Scaper S phase cyclin A-associated protein in the ER in Mus musculus

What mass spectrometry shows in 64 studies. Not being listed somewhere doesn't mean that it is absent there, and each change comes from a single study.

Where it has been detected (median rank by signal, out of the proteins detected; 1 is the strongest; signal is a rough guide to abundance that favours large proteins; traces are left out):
• tendon; no. 92 of 2300 (1 study)
• pluripotent stem cells; no. 860 of 7000 (1 study)
• thoracic aorta; no. 1200 of 7900 (1 study)
• cortico-hippocampal neurons; no. 1400 of 4000 (1 study)
• hippocampal neurons; no. 2300 of 7300 (2 studies, 1500 to 3200)
• thalamus; no. 2600 of 8800 (1 study)
• spermatogonia; no. 1900 of 4600 (1 study)
• mini-oocytes; no. 2200 of 6000 (1 study)
• N9 microglia; no. 2400 of 6300 (1 study)
• cortical neurons; no. 2800 of 6500 (4 studies, 1700 to 4300)
• testis; no. 2800 of 6600 (2 studies, 2400 to 3200)
• cortical astrocytes; no. 3200 of 6500 (1 study)
• B cells; no. 3400 of 7500 (1 study)
• full-grown oocytes; no. 2800 of 4200 (1 study)
• prefrontal cortex; no. 3200 of 5600 (4 studies, 1900 to 3500)
• retina; no. 3300 of 5800 (1 study)
• brain; no. 3600 of 6900 (9 studies, middle half 3100 to 4300)
• NSC-34 cells; no. 3600 of 6300 (1 study)
• cerebral cortex; no. 3900 of 7100 (4 studies, 3400 to 4400)
• glomeruli; no. 4600 of 9700 (1 study)
• hippocampus; no. 4000 of 7300 (5 studies, 3600 to 4600)
• liver; no. 4200 of 8000 (2 studies, 3500 to 5000)
• MH22a cells; no. 3800 of 6300 (1 study)
• hypothalamus; no. 3900 of 6600 (2 studies, 3600 to 4200)
• lymph node T cells; no. 4000 of 7000 (1 study)
• neocortex; no. 3500 of 5100 (1 study)
• kidney; no. 4500 of 8700 (2 studies)
• midbrain; no. 3500 of 5100 (1 study)
• striatum; no. 4000 of 6500 (3 studies, 3300 to 4700)
• bone marrow inflammatory monocytes; no. 4100 of 6700 (1 study)
• primary neurons; no. 4900 of 9200 (1 study)
• podocytes; no. 4600 of 7400 (1 study)
• cerebellum; no. 4200 of 6300 (2 studies, 4200 to 4300)
• forebrain; no. 4700 of 7600 (1 study)
• embryonic stem cells; no. 5000 of 7200 (1 study)
• MIN6 cells; no. 5500 of 8300 (1 study)
• embryonic fibroblasts; no. 5400 of 7700 (1 study)
• IMG microglial cells; no. 5600 of 8100 (1 study)
• lung; no. 6800 of 9700 (1 study)

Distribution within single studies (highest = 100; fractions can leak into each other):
• brain 100, kidney 67, liver 53

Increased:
• 50 nM rapamycin (40 h) vs DMSO in Ctu1 knockout cells [mouse EPP2 pancreatic cancer cells with doxycycline-induced Cas9]: 1.5× (n=5)
• 50 nM rapamycin (40 h) vs DMSO in Elp3 knockout cells [mouse EPP2 pancreatic cancer cells with doxycycline-induced Cas9]: 1.6× (n=5)
• 4F mini-oocytes (day 21) vs in vivo fully grown oocytes [oocyte-like cells (mini-oocytes) induced in culture from mouse embryonic stem cells vs fully grown oocytes collected from ovaries of mice]: 2.5× (n=3)
• E15.5 vs E14 [neocortex lysate of CD-1 mice]: 2.3× (n=3)

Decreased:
• 4 weeks vs 1 week of age [brain of C57BL/6J mice]: 2.7× (n=9)
• 48 h of epiblast-like cell induction vs untreated [mouse embryonic stem cells (E14TG2a) differentiated towards epiblast-like cells]: 2× (n=4)
• postnatal day 5 vs day 2 [oocytes isolated from mouse ovaries]: 1.5× (n=6)

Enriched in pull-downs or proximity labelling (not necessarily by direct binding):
• FLAG-Eif4a2 isoform 1 pull-down vs empty FLAG vector [anti-FLAG pull-downs from Eif4a2-knockout mouse embryonic stem cells]: quantified only in Eif4a2 iso1 (n=3)
• HA-FLAG-CCNF pull-down vs HA-FLAG-TBC1D7 pull-down [anti-HA pull-downs from mouse N2a cells stably expressing HA-FLAG-tagged proteins]: quantified only in CCNF bait (n=3)

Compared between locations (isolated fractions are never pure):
• kidney vs brain [Mus musculus]: 1.5× lower (n=2)
• liver vs brain [Mus musculus]: 1.9× lower (n=2)

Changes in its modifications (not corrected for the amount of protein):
• S10 phosphorylation (B2RXS3): pilocarpine-induced status epilepticus vs mock treatment, both 24 h after, diazepam given to both [hippocampus of adult male C57BL/6N mice]: 1.3× lower (n=4)
• S1061 phosphorylation (F8VQ70): insulin (100 nM, 10 min) vs no insulin, in MPQ-treated cells [mouse 3T3-L1 adipocytes differentiated in culture]: quantified only in MPQ insulin (n=4)
• S1072 phosphorylation (F8VQ70): insulin (100 nM, 10 min) vs no insulin, in control cells [mouse 3T3-L1 adipocytes differentiated in culture]: 2.2× lower (n=6)
• S1072 phosphorylation (F8VQ70): dexamethasone vs untreated, both unstimulated [mouse 3T3-L1 adipocytes differentiated in culture]: 3.3× lower (n=4)
• S184 phosphorylation (F8VQ70): JAK2 V617F vs wild-type JAK2, both untreated [mouse Ba/F3 pro-B cells expressing JAK2]: 4.7× higher (n=4)
• S184 phosphorylation (F8VQ70): EPO vs untreated, wild-type JAK2 [mouse Ba/F3 pro-B cells expressing JAK2]: 3.6× higher (n=4)
• S184 phosphorylation (F8VQ70): quizartinib (24 h) vs untreated [mouse Ba/F3 cells expressing FLT3-ITD with the insertion in the juxtamembrane domain]: 2.2× lower (n=4)
• S184 phosphorylation (F8VQ70): HBSS starvation (1 h) vs fed DMEM, in ULK1-re-expressing cells [ULK1/ULK2 double knockout mouse embryonic fibroblasts]: 2.4× lower (n=5)
• T1076 phosphorylation (F8VQ70): insulin (100 nM, 10 min) vs no insulin, in control cells [mouse 3T3-L1 adipocytes differentiated in culture]: 4.3× lower (n=6)
• T1076 phosphorylation (F8VQ70): insulin (100 nM, 10 min) vs no insulin, in MPQ-treated cells [mouse 3T3-L1 adipocytes differentiated in culture]: 2.5× lower (n=4)
• T1076 phosphorylation (F8VQ70): antimycin A vs untreated, both insulin-stimulated [mouse 3T3-L1 adipocytes differentiated in culture]: 3.1× higher (n=4)